== ABC transporter permease (BT_3406) in Bacteroides thetaiotaomicron [Q8A299] ==

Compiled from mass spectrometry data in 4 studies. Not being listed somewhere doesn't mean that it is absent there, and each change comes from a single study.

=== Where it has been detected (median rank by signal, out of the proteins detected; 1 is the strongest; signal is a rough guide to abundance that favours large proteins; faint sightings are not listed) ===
• cultured cells (Bacteroides thetaiotaomicron with Agathobacter rectalis) [no. 270 of 2000 (1 study)]
• cultured cells [no. 400 of 1900 (4 studies, 280 to 810)]

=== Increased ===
• whole cells of Bacteroides thetaiotaomicron VPI-5482 | BT1221 (G6PDH) deletion vs wild type | 1.7× (n=6)

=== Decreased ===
• Bacteroides thetaiotaomicron VPI-5482 cultures in minimal medium | egg-white protein vs glucose as sole carbon source | 1.7× (n=3)
• Bacteroides thetaiotaomicron VPI-5482 cultures in minimal medium | mucin vs glucose as sole carbon source | 1.8× (n=3)
• Bacteroides thetaiotaomicron VPI-5482 cultures in minimal medium | soy protein vs glucose as sole carbon source | 1.6× (n=3)